# Rattus norvegicus Sde2, UBL fusion protein SDE2

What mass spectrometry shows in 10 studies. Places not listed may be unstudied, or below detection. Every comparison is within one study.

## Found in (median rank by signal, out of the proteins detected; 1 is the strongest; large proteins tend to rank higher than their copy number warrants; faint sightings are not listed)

• R28 cells; rank 1200 of 4200 (1 study)
• heart primordium; rank 1900 of 7200 (1 study)
• primitive heart tube; rank 2700 of 7100 (1 study)
• NR8383 cells; rank 2800 of 6000 (1 study)
• INS-1 832/13 cells; rank 2200 of 3200 (1 study)
• RCS cells; rank 2300 of 3400 (1 study)
• INS-1 cells; rank 2900 of 5000 (1 study)
• kidney; rank 5100 of 7600 (2 studies, 4700 to 5500)
• neurointermediate lobe of pituitary; rank 5200 of 7800 (1 study)

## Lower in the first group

• rat PC12 cells (total cell lysate) | ATG5 knockout vs wild type | 1.9× (n=3)